# Danio rerio DNA repair nuclease APEX1 (apex1) [A0MTA1]

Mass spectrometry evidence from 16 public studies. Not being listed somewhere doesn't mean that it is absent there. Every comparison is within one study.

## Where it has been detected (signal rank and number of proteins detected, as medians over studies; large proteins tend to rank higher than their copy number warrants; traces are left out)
  retina  no. 93 of 1300 (1 study)
  sperm  no. 260 of 4700 (1 study)
  brain  no. 190 of 800 (1 study)
  embryo  no. 560 of 3800 (3 studies, 410 to 580)
  testis  no. 320 of 1100 (1 study)
  larval trunk  no. 720 of 5700 (1 study)
  liver  no. 1100 of 5200 (1 study)
  larva  no. 560 of 1300 (3 studies, 400 to 800)
  eye  no. 830 of 2700 (1 study)
  endothelial cells  no. 710 of 2000 (1 study)
  atrium  no. 1200 of 5300 (1 study)
  ventricle  no. 1200 of 5000 (1 study)
  PAC2 cells  no. 1400 of 6400 (1 study)